Title: Effect of dietary cholic acid on small intestinal bile acids in female C57BL/6 mice

Female C57BL/6 mice were fed powdered chow with added cholic acid (5 mg per gram) for 48 hours, or powdered chow alone. Small intestinal luminal contents were then analysed by targeted LC-MS/MS for bile acids. Cholic acid is a primary bile acid. Gut bacteria can convert it to deoxycholic acid, and through the nuclear receptor FXR it feeds back to suppress bile acid synthesis in the liver.

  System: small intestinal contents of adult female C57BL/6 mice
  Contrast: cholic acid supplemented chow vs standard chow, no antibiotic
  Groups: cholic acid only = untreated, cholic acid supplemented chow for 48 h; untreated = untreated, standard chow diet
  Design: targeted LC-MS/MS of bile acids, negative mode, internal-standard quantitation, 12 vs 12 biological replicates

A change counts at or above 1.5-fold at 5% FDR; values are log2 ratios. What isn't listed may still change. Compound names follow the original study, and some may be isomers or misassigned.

Of 11 compounds compared, 4 were higher and 6 lower in “cholic acid only” than in “untreated”.

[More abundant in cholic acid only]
Molecule	Log2 fold change	Consistent replicates	q
Glycodeoxycholic acid	+3.5	12/12	2e-07
Taurodeoxycholic acid	+2.5	12/12	0.0002
Cholic acid	+1.3	11/12	0.0002
Taurocholic acid	+0.9	10/12	0.05

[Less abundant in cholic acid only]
Compound	Log2 fold change	Consistent replicates	q
Chenodeoxycholic acid	-2.1	12/12	0.0002
Taurochenodeoxycholic acid	-1.4	12/12	0.01
Tauro-alpha-muricholic acid	-1.2	12/12	0.01
Tauroursodeoxycholic acid	-1.2	12/12	0.05
Tauro-beta-muricholic acid	-1.1	12/12	0.04
beta-Muricholic acid	-0.9	10/12	0.05

Cholic acid and taurocholic acid rise, and so do the deoxycholic acid conjugates taurodeoxycholic and glycodeoxycholic acid, which bacteria make from cholic acid. Chenodeoxycholic acid and the muricholic acids fall. This is consistent with reduced hepatic synthesis of the other primary bile acids.